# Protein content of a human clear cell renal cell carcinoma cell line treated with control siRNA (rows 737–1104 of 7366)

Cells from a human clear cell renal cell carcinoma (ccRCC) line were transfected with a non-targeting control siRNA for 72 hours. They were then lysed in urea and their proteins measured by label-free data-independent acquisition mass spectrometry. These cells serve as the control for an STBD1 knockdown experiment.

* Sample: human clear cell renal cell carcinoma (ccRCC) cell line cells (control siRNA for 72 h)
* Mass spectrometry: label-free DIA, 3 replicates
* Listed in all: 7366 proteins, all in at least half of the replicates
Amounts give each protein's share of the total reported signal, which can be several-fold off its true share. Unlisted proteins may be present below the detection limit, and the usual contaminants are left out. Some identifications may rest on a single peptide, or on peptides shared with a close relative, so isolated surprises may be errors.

PPM1G (Protein phosphatase 1G): 0.02%; FDXR (NADPH:adrenodoxin oxidoreductase, mitochondrial): 0.02%; VARS1 (Valine--tRNA ligase): 0.02%; JPT1 (Jupiter microtubule associated homolog 1): 0.02%; TXNL1 (Thioredoxin-like protein 1): 0.02%; PSMD9 (26S proteasome non-ATPase regulatory subunit 9): 0.02%; PQBP1 (Polyglutamine-binding protein 1): 0.02%; NPEPPS (Puromycin-sensitive aminopeptidase): 0.02%; GET3 (ATPase GET3): 0.02%; PDCD6IP (Programmed cell death 6-interacting protein): 0.02%; GRPEL1 (GrpE protein homolog 1, mitochondrial): 0.02%; CCDC124 (Coiled-coil domain-containing protein 124): 0.02%.
LARS1 (Leucine--tRNA ligase, cytoplasmic): 0.02%; PTBP2 (Polypyrimidine tract-binding protein 2): 0.02%; PDCD5 (Programmed cell death protein 5): 0.02%; OAT (Ornithine aminotransferase, mitochondrial): 0.02%; CLIC4 (Chloride intracellular channel protein 4): 0.02%; NT5E (5'-nucleotidase): 0.02%; GNPDA1 (Glucosamine-6-phosphate deaminase 1): 0.02%; DNAJC8 (DnaJ homolog subfamily C member 8): 0.02%; SAP18 (Histone deacetylase complex subunit SAP18): 0.02%; MYG1 (MYG1 exonuclease): 0.02%; SERPINH1 (Serpin H1): 0.02%; RAB6A (Ras-related protein Rab-6A): 0.02%.
GMPS (GMP synthase [glutamine-hydrolyzing]): 0.02%; PPP2CB/PPP2CA (Serine/threonine-protein phosphatase 2A catalytic subunit beta isoform): 0.02%; UGDH (UDP-glucose 6-dehydrogenase): 0.019%; ATP5F1C (ATP synthase F(1) complex subunit gamma, mitochondrial): 0.019%; SUCLG1 (Succinate--CoA ligase [ADP/GDP-forming] subunit alpha, mitochondrial): 0.019%; CYC1 (Cytochrome c1, heme protein, mitochondrial): 0.019%; PRKDC (DNA-dependent protein kinase catalytic subunit): 0.019%; UQCRC2 (Cytochrome b-c1 complex subunit 2, mitochondrial): 0.019%; PARP1 (Poly [ADP-ribose] polymerase 1): 0.019%; TOP1 (DNA topoisomerase 1): 0.019%; DST (Dystonin): 0.019%; RRP12 (RRP12-like protein): 0.019%.
TUBB6 (Tubulin beta-6 chain): 0.019%; MAPRE1 (Microtubule-associated protein RP/EB family member 1): 0.019%; CD9 (CD9 antigen): 0.019%; HSPH1 (Heat shock protein 105 kDa): 0.019%; COX6C (Cytochrome c oxidase subunit 6C): 0.019%; PPP1R13L (RelA-associated inhibitor): 0.019%; BCLAF1 (Bcl-2-associated transcription factor 1): 0.019%; RRS1 (Ribosome biogenesis regulatory protein homolog): 0.019%; GYG1 (Glycogenin-1): 0.019%; TPM4 (Tropomyosin alpha-4 chain): 0.019%; MAGOH/MAGOHB (Protein mago nashi homolog): 0.019%; DDX19A/DDX19B (ATP-dependent RNA helicase DDX19A): 0.019%.
EIF4G2 (Eukaryotic translation initiation factor 4 gamma 2): 0.019%; ACTR1B/ACTR1A (Beta-centractin): 0.019%; PSMC6 (26S proteasome regulatory subunit 10B): 0.019%; EIF3J (Eukaryotic translation initiation factor 3 subunit J): 0.019%; UBE2L3 (Ubiquitin-conjugating enzyme E2 L3): 0.019%; TXNDC12 (Thioredoxin domain-containing protein 12): 0.019%; SBDS (Ribosome maturation protein SBDS): 0.019%; H2AC21 (Histone H2A type 2-B): 0.019%; VPS26A (Vacuolar protein sorting-associated protein 26A): 0.019%; SPCS3 (Signal peptidase complex subunit 3): 0.019%; GLOD4 (Glyoxalase domain-containing protein 4): 0.019%; SF3B1 (Splicing factor 3B subunit 1): 0.019%.
HP1BP3 (Heterochromatin protein 1-binding protein 3): 0.019%; SNX3 (Sorting nexin-3): 0.019%; HYOU1 (Hypoxia up-regulated protein 1): 0.019%; ACP1 (Low molecular weight phosphotyrosine protein phosphatase): 0.019%; M6PR (Cation-dependent mannose-6-phosphate receptor): 0.018%; NDUFV2 (NADH dehydrogenase [ubiquinone] flavoprotein 2, mitochondrial): 0.018%; DLAT (Dihydrolipoyllysine-residue acetyltransferase component of pyruvate dehydrogenase complex, mitochondrial): 0.018%; DSTN (Destrin): 0.018%; HLA-C (HLA class I histocompatibility antigen, C alpha chain): 0.018%; CCAR2 (Cell cycle and apoptosis regulator protein 2): 0.018%; FHL2 (Four and a half LIM domains protein 2): 0.018%; SGTA (Small glutamine-rich tetratricopeptide repeat-containing protein alpha): 0.018%.
TRIM28 (Transcription intermediary factor 1-beta): 0.018%; EPS8L2 (Epidermal growth factor receptor kinase substrate 8-like protein 2): 0.018%; PSME3 (Proteasome activator complex subunit 3): 0.018%; PSMD2 (26S proteasome non-ATPase regulatory subunit 2): 0.018%; KIT/MAPK3/MAPK1/… (Mast/stem cell growth factor receptor Kit): 0.018%; EIF3L (Eukaryotic translation initiation factor 3 subunit L): 0.018%; MTPN (Myotrophin): 0.018%; TEX10 (Testis-expressed protein 10): 0.018%; TRIM25 (E3 ubiquitin/ISG15 ligase TRIM25): 0.018%; PSMD3 (26S proteasome non-ATPase regulatory subunit 3): 0.018%; APMAP (Adipocyte plasma membrane-associated protein): 0.018%; PGRMC2 (Membrane-associated progesterone receptor component 2): 0.018%.
ISG15 (Ubiquitin-like protein ISG15): 0.018%; LMAN1 (Protein ERGIC-53): 0.018%; TIMM13 (Mitochondrial import inner membrane translocase subunit Tim13): 0.018%; HDLBP (Vigilin): 0.018%; RBM39 (RNA-binding protein 39): 0.018%; SNRPB (Small nuclear ribonucleoprotein-associated proteins B and B'): 0.018%; CMPK1 (UMP-CMP kinase): 0.018%; ATAD3B/ATAD3A (ATPase family AAA domain-containing protein 3B): 0.018%; AP2B1 (AP-2 complex subunit beta): 0.018%; PPP1CA (Serine/threonine-protein phosphatase PP1-alpha catalytic subunit): 0.018%; DDX1 (ATP-dependent RNA helicase DDX1): 0.018%; CASP3 (Caspase-3): 0.018%.
MYBBP1A (Myb-binding protein 1A): 0.018%; SH3GL1 (Endophilin-A2): 0.018%; SCP2 (Sterol carrier protein 2): 0.018%; GTPBP4 (GTP-binding protein 4): 0.017%; BTF3 (Transcription factor BTF3): 0.017%; RALA/RALB (Ras-related protein Ral-A): 0.017%; ALDH18A1 (Delta-1-pyrroline-5-carboxylate synthase): 0.017%; MAN2C1 (Alpha-mannosidase 2C1): 0.017%; PCMT1 (Protein-L-isoaspartate(D-aspartate) O-methyltransferase): 0.017%; PPM1B (Protein phosphatase 1B): 0.017%; TWF2 (Twinfilin-2): 0.017%; ACTR3 (Actin-related protein 3): 0.017%.
NSDHL (Sterol-4-alpha-carboxylate 3-dehydrogenase, decarboxylating): 0.017%; THBS1 (Thrombospondin-1): 0.017%; EMG1 (Ribosomal RNA small subunit methyltransferase NEP1): 0.017%; PGAM5 (Serine/threonine-protein phosphatase PGAM5, mitochondrial): 0.017%; PAFAH1B3 (Platelet-activating factor acetylhydrolase IB subunit alpha1): 0.017%; SPTBN1 (Spectrin beta chain, non-erythrocytic 1): 0.017%; ATP6V1B1/ATP6V1B2 (V-type proton ATPase subunit B, kidney isoform): 0.017%; PLBD2 (Putative phospholipase B-like 2): 0.017%; AIMP1 (Aminoacyl tRNA synthase complex-interacting multifunctional protein 1): 0.017%; EIF3I (Eukaryotic translation initiation factor 3 subunit I): 0.017%; IKBIP (Inhibitor of nuclear factor kappa-B kinase-interacting protein): 0.017%; SPTAN1 (Spectrin alpha chain, non-erythrocytic 1): 0.017%.
EIF3D (Eukaryotic translation initiation factor 3 subunit D): 0.017%; ZNF207 (BUB3-interacting and GLEBS motif-containing protein ZNF207): 0.017%; MYDGF (Myeloid-derived growth factor): 0.017%; EDF1 (Endothelial differentiation-related factor 1): 0.017%; LSM7 (U6 snRNA-associated Sm-like protein LSm7): 0.017%; DEK (Protein DEK): 0.017%; NAP1L4 (Nucleosome assembly protein 1-like 4): 0.017%; SOD1 (Superoxide dismutase [Cu-Zn]): 0.017%; GCN1 (Stalled ribosome sensor GCN1): 0.017%; UBQLN4/UBQLN2/UBQLN1 (Ubiquilin-4): 0.017%; FAM50A/FAM50B (Protein FAM50A): 0.017%; HLA-A (HLA class I histocompatibility antigen, A alpha chain): 0.017%.
PFKM/PFKL/PFKP (ATP-dependent 6-phosphofructokinase, muscle type): 0.017%; MTCH2 (Mitochondrial carrier homolog 2): 0.017%; STRAP (Serine-threonine kinase receptor-associated protein): 0.017%; PFDN1 (Prefoldin subunit 1): 0.017%; SNX12 (Sorting nexin-12): 0.017%; PSMA2 (Proteasome subunit alpha type-2): 0.017%; PPP1R14B (Protein phosphatase 1 regulatory subunit 14B): 0.017%; RBM14 (RNA-binding protein 14): 0.017%; BAX (Apoptosis regulator BAX): 0.017%; UBA2 (SUMO-activating enzyme subunit 2): 0.017%; GEMIN4 (Gem-associated protein 4): 0.017%; SMC1A (Structural maintenance of chromosomes protein 1A): 0.017%.
AGPS (Alkyldihydroxyacetonephosphate synthase, peroxisomal): 0.017%; KARS1 (Lysine--tRNA ligase): 0.016%; RPS27L (Ribosomal protein eS27-like): 0.016%; TRPM6 (Transient receptor potential cation channel subfamily M member 6): 0.016%; DNM1L (Dynamin-1-like protein): 0.016%; CHCHD3 (MICOS complex subunit MIC19): 0.016%; COLGALT1 (Procollagen galactosyltransferase 1): 0.016%; STT3A (Dolichyl-diphosphooligosaccharide--protein glycosyltransferase subunit STT3A): 0.016%; DOCK10 (Dedicator of cytokinesis protein 10): 0.016%; NOP56 (Nucleolar protein 56): 0.016%; SNX2 (Sorting nexin-2): 0.016%; APEH (Acylamino-acid-releasing enzyme): 0.016%.
SLC35B2 (Adenosine 3'-phospho 5'-phosphosulfate transporter 1): 0.016%; LGALS3 (Galectin-3): 0.016%; CNPY2 (Protein canopy homolog 2): 0.016%; HARS1/HARS2 (Histidine--tRNA ligase, cytoplasmic): 0.016%; BZW1 (eIF5-mimic protein 2): 0.016%; PABPN1 (Polyadenylate-binding protein 2): 0.016%; STOM (Stomatin): 0.016%; KHDRBS3/KHDRBS1 (KH domain-containing, RNA-binding, signal transduction-associated protein 3): 0.016%; AGFG1 (Arf-GAP domain and FG repeat-containing protein 1): 0.016%; UQCRFS1 (Cytochrome b-c1 complex subunit Rieske, mitochondrial): 0.016%; CSTF2 (Cleavage stimulation factor subunit 2): 0.016%; NDUFAF2 (NADH dehydrogenase [ubiquinone] 1 alpha subcomplex assembly factor 2): 0.016%.
LAMB1 (Laminin subunit beta-1): 0.016%; MOGS (Mannosyl-oligosaccharide glucosidase): 0.016%; KIF5B (Kinesin-1 heavy chain): 0.016%; NOP16 (Nucleolar protein 16): 0.016%; YTHDF3/YTHDF1/YTHDF2 (YTH domain-containing family protein 3): 0.016%; DUT (Deoxyuridine 5'-triphosphate nucleotidohydrolase, mitochondrial): 0.016%; DDX54 (ATP-dependent RNA helicase DDX54): 0.016%; ARCN1 (Coatomer subunit delta): 0.016%; PSMD6 (26S proteasome non-ATPase regulatory subunit 6): 0.016%; CSDE1 (Cold shock domain-containing protein E1): 0.016%; ITGA5 (Integrin alpha-5): 0.016%; SFXN1 (Sideroflexin-1): 0.016%.
STRBP (Spermatid perinuclear RNA-binding protein): 0.016%; CAPN1 (Calpain-1 catalytic subunit): 0.016%; BCKDHA (2-oxoisovalerate dehydrogenase subunit alpha, mitochondrial): 0.016%; GFPT2/GFPT1 (Glutamine--fructose-6-phosphate aminotransferase [isomerizing] 2): 0.016%; TOMM70 (Mitochondrial import receptor subunit TOM70): 0.016%; HNRNPAB (Heterogeneous nuclear ribonucleoprotein A/B): 0.016%; SH3KBP1 (SH3 domain-containing kinase-binding protein 1): 0.016%; ARPC1B (Actin-related protein 2/3 complex subunit 1B): 0.016%; TMSB10 (Thymosin beta-10): 0.016%; GFPT1 (Glutamine--fructose-6-phosphate aminotransferase [isomerizing] 1): 0.016%; DDX6 (Probable ATP-dependent RNA helicase DDX6): 0.016%; MAP1S (Microtubule-associated protein 1S): 0.016%.
UPP1 (Uridine phosphorylase 1): 0.016%; HIBADH (3-hydroxyisobutyrate dehydrogenase, mitochondrial): 0.016%; TARDBP (TAR DNA-binding protein 43): 0.015%; NPC1 (NPC intracellular cholesterol transporter 1): 0.015%; CPSF6 (Cleavage and polyadenylation specificity factor subunit 6): 0.015%; DR1 (Protein Dr1): 0.015%; ITGA6 (Integrin alpha-6): 0.015%; NUDT21 (Cleavage and polyadenylation specificity factor subunit 5): 0.015%; NAA15 (N-alpha-acetyltransferase 15, NatA auxiliary subunit): 0.015%; B2M (Beta-2-microglobulin): 0.015%; NMT1 (Glycylpeptide N-tetradecanoyltransferase 1): 0.015%; NDUFB11 (NADH dehydrogenase [ubiquinone] 1 beta subcomplex subunit 11, mitochondrial): 0.015%.
ACOT9 (Acyl-coenzyme A thioesterase 9, mitochondrial): 0.015%; EIF3G (Eukaryotic translation initiation factor 3 subunit G): 0.015%; PTMA (Prothymosin alpha): 0.015%; ZNF185 (Zinc finger protein 185): 0.015%; FTSJ3 (pre-rRNA 2'-O-ribose RNA methyltransferase FTSJ3): 0.015%; UBR4 (E3 ubiquitin-protein ligase UBR4): 0.015%; ATP5MF (ATP synthase F(0) complex subunit f, mitochondrial): 0.015%; RAB5C (Ras-related protein Rab-5C): 0.015%; SRM (Spermidine synthase): 0.015%; RNPS1 (RNA-binding protein with serine-rich domain 1): 0.015%; PFKL/PFKP (ATP-dependent 6-phosphofructokinase, liver type): 0.015%; ALDH9A1 (4-trimethylaminobutyraldehyde dehydrogenase): 0.015%.
PFDN5 (Prefoldin subunit 5): 0.015%; PGM1 (Phosphoglucomutase-1): 0.015%; PAFAH1B1 (Platelet-activating factor acetylhydrolase IB subunit beta): 0.015%; DYNLL1/DYNLL2 (Dynein light chain 1, cytoplasmic): 0.015%; PLOD3 (Multifunctional procollagen lysine hydroxylase and glycosyltransferase LH3): 0.015%; REXO2 (Oligoribonuclease, mitochondrial): 0.015%; U2AF1 (Splicing factor U2AF 35 kDa subunit): 0.015%; SLC25A24 (Mitochondrial adenyl nucleotide antiporter SLC25A24): 0.015%; GSS (Glutathione synthetase): 0.015%; CHCHD2 (Coiled-coil-helix-coiled-coil-helix domain-containing protein 2): 0.015%; XRN2 (5'-3' exoribonuclease 2): 0.015%; PABPC4 (Polyadenylate-binding protein 4): 0.015%.
DBN1 (Drebrin): 0.015%; LAMP2 (Lysosome-associated membrane glycoprotein 2): 0.015%; FGF2 (Fibroblast growth factor 2): 0.015%; UBE2M (NEDD8-conjugating enzyme Ubc12): 0.015%; GTF2F2 (General transcription factor IIF subunit 2): 0.015%; THRAP3 (Thyroid hormone receptor-associated protein 3): 0.015%; SEC11A (Signal peptidase complex catalytic subunit SEC11A): 0.015%; CLASP2 (CLIP-associating protein 2): 0.015%; BTF3L4 (Transcription factor BTF3 homolog 4): 0.015%; UPF2 (Regulator of nonsense transcripts 2): 0.015%; DDB1 (DNA damage-binding protein 1): 0.015%; FYN/YES1/LYN (Tyrosine-protein kinase Fyn): 0.015%.
ACADVL (Very long-chain specific acyl-CoA dehydrogenase, mitochondrial): 0.015%; RAB1B (Ras-related protein Rab-1B): 0.015%; PAK2 (Serine/threonine-protein kinase PAK 2): 0.015%; ESYT1 (Extended synaptotagmin-1): 0.015%; HNRNPA0 (Heterogeneous nuclear ribonucleoprotein A0): 0.014%; LIN7C (Protein lin-7 homolog C): 0.014%; CPSF1 (Cleavage and polyadenylation specificity factor subunit 1): 0.014%; UFD1 (Ubiquitin recognition factor in ER-associated degradation protein 1): 0.014%; MBOAT7 (Membrane-bound acylglycerophosphatidylinositol O-acyltransferase MBOAT7): 0.014%; HDAC1/HDAC2 (Histone deacetylase 1): 0.014%; ECI1 (Enoyl-CoA delta isomerase 1, mitochondrial): 0.014%; EMC1 (ER membrane protein complex subunit 1): 0.014%.
KPNA3 (Importin subunit alpha-4): 0.014%; SSRP1 (FACT complex subunit SSRP1): 0.014%; PSMD7 (26S proteasome non-ATPase regulatory subunit 7): 0.014%; MCM6 (DNA replication licensing factor MCM6): 0.014%; TMEM33 (Transmembrane protein 33): 0.014%; PFDN6 (Prefoldin subunit 6): 0.014%; ATP6V0A1 (V-type proton ATPase 116 kDa subunit a 1): 0.014%; AP2M1 (AP-2 complex subunit mu): 0.014%; ADRM1 (Proteasomal ubiquitin receptor ADRM1): 0.014%; MTHFD2 (Bifunctional methylenetetrahydrofolate dehydrogenase/cyclohydrolase, mitochondrial): 0.014%; PODXL (Podocalyxin): 0.014%; ECHS1 (Enoyl-CoA hydratase, mitochondrial): 0.014%.
TMEM123 (Porimin): 0.014%; PDLIM5 (PDZ and LIM domain protein 5): 0.014%; RBBP7 (Histone-binding protein RBBP7): 0.014%; NPM3 (Nucleoplasmin-3): 0.014%; ARPP19 (cAMP-regulated phosphoprotein 19): 0.014%; DDX46 (Probable ATP-dependent RNA helicase DDX46): 0.014%; PDXK (Pyridoxal kinase): 0.014%; MCTS1 (Malignant T-cell-amplified sequence 1): 0.014%; RBM8A (RNA-binding protein 8A): 0.014%; ARL6IP5 (PRA1 family protein 3): 0.014%; SNRPGP15/SNRPG (Putative small nuclear ribonucleoprotein G-like protein 15): 0.014%; HNRNPUL2 (Heterogeneous nuclear ribonucleoprotein U-like protein 2): 0.014%.
ARPC2 (Actin-related protein 2/3 complex subunit 2): 0.014%; GIPC1 (PDZ domain-containing protein GIPC1): 0.014%; NAGK (N-acetyl-D-glucosamine kinase): 0.014%; EPHA2 (Ephrin type-A receptor 2): 0.014%; SLC16A3 (Monocarboxylate transporter 4): 0.014%; RAB6D/RAB6C (Ras-related protein Rab-6D): 0.014%; DHDDS (Dehydrodolichyl diphosphate synthase complex subunit DHDDS): 0.014%; DRAP1 (Dr1-associated corepressor): 0.014%; PSMB9 (Proteasome subunit beta type-9): 0.014%; ZC3H15 (Zinc finger CCCH domain-containing protein 15): 0.013%; PEPD (Xaa-Pro dipeptidase): 0.013%; PALM2AKAP2 (PALM2-AKAP2 fusion protein): 0.013%.
EFHD2 (EF-hand domain-containing protein D2): 0.013%; PSMB5 (Proteasome subunit beta type-5): 0.013%; RDX (Radixin): 0.013%; EXOC7 (Exocyst complex component 7): 0.013%; SF3A3 (Splicing factor 3A subunit 3): 0.013%; SEC31A (Protein transport protein Sec31A): 0.013%; CBR1 (Carbonyl reductase [NADPH] 1): 0.013%; PRP4K (Serine/threonine-protein kinase PRP4 homolog): 0.013%; PTRH2 (Peptidyl-tRNA hydrolase 2, mitochondrial): 0.013%; UPF1 (Regulator of nonsense transcripts 1): 0.013%; STX7 (Syntaxin-7): 0.013%; TRMT112 (Multifunctional methyltransferase subunit TRM112-like protein): 0.013%.
EIF4E (Eukaryotic translation initiation factor 4E): 0.013%; DPP3 (Dipeptidyl peptidase 3): 0.013%; LARP1 (La-related protein 1): 0.013%; MAP2K2/MAP2K1 (Dual specificity mitogen-activated protein kinase kinase 2): 0.013%; MPDU1 (Mannose-P-dolichol utilization defect 1 protein): 0.013%; PSIP1/HDGF/HDGFL2/… (PC4 and SFRS1-interacting protein): 0.013%; PYGB (Glycogen phosphorylase, brain form): 0.013%; LRRC47 (Leucine-rich repeat-containing protein 47): 0.013%; LPP (Lipoma-preferred partner): 0.013%; RAD23A/RAD23B (UV excision repair protein RAD23 homolog A): 0.013%; RBM12 (RNA-binding protein 12): 0.013%; CBX1 (Chromobox protein homolog 1): 0.013%.
VMA21 (Vacuolar ATPase assembly integral membrane protein VMA21): 0.013%; HK2 (Hexokinase-2): 0.013%; DENR (Density-regulated protein): 0.013%; DIABLO (Diablo IAP-binding mitochondrial protein): 0.013%; MRPL38 (Large ribosomal subunit protein mL38): 0.013%; ANXA7 (Annexin A7): 0.013%; MRPL45 (Large ribosomal subunit protein mL45): 0.013%; GAGE12B/GAGE12H/GAGE12J/… (G antigen 12B/C/D/E): 0.013%; GIGYF2 (GRB10-interacting GYF protein 2): 0.013%; NAXE (NAD(P)H-hydrate epimerase): 0.013%; MCM5 (DNA replication licensing factor MCM5): 0.013%; AP2S1 (AP-2 complex subunit sigma): 0.013%.
PAPSS2 (Bifunctional 3'-phosphoadenosine 5'-phosphosulfate synthase 2): 0.013%; WRNIP1 (ATPase WRNIP1): 0.013%; CSTB (Cystatin-B): 0.013%; DDT (D-dopachrome decarboxylase): 0.013%; NCBP3 (Nuclear cap-binding protein subunit 3): 0.013%; HERC4 (Probable E3 ubiquitin-protein ligase HERC4): 0.013%; POLD1 (DNA polymerase delta catalytic subunit): 0.013%; UCHL3 (Ubiquitin carboxyl-terminal hydrolase isozyme L3): 0.013%; ARF6 (ADP-ribosylation factor 6): 0.013%; SERPINB6 (Serpin B6): 0.013%; NOC2L (Nucleolar complex protein 2 homolog): 0.013%; ERP44 (Endoplasmic reticulum resident protein 44): 0.013%.
ATP6V1A (V-type proton ATPase catalytic subunit A): 0.013%; SRP68 (Signal recognition particle subunit SRP68): 0.013%; ALDH7A1 (Alpha-aminoadipic semialdehyde dehydrogenase): 0.013%; EIF3K (Eukaryotic translation initiation factor 3 subunit K): 0.013%; UQCRH (Cytochrome b-c1 complex subunit 6, mitochondrial): 0.013%; H1-10 (Histone H1.10): 0.013%; WARS1 (Tryptophan--tRNA ligase, cytoplasmic): 0.013%; ANXA11 (Annexin A11): 0.013%; HEBP1 (Heme-binding protein 1): 0.013%; GPX1 (Glutathione peroxidase 1): 0.013%; CYFIP1 (Cytoplasmic FMR1-interacting protein 1): 0.013%; VTA1 (Vacuolar protein sorting-associated protein VTA1 homolog): 0.013%.
CSNK2B (Casein kinase II subunit beta): 0.013%; RAB10 (Ras-related protein Rab-10): 0.013%; SF3A1 (Splicing factor 3A subunit 1): 0.013%; TPR (Nucleoprotein TPR): 0.013%; GRB2 (Growth factor receptor-bound protein 2): 0.013%; DNAJA2 (DnaJ homolog subfamily A member 2): 0.013%; PSMD12 (26S proteasome non-ATPase regulatory subunit 12): 0.013%; PFAS (Phosphoribosylformylglycinamidine synthase): 0.013%; NRAS/KRAS (GTPase NRas): 0.013%; IGF2BP2 (Insulin-like growth factor 2 mRNA-binding protein 2): 0.013%; TMCO1 (Calcium load-activated calcium channel): 0.013%; MANF (Mesencephalic astrocyte-derived neurotrophic factor): 0.013%.
CHMP1A (Charged multivesicular body protein 1a): 0.013%; ELP1 (Elongator complex protein 1): 0.013%; TFG (Protein TFG): 0.013%; SNW1 (SNW domain-containing protein 1): 0.013%; RHOG (Rho-related GTP-binding protein RhoG): 0.013%; QARS1 (Glutamine--tRNA ligase): 0.013%; PHF5A (PHD finger-like domain-containing protein 5A): 0.013%; RANGAP1 (Ran GTPase-activating protein 1): 0.012%.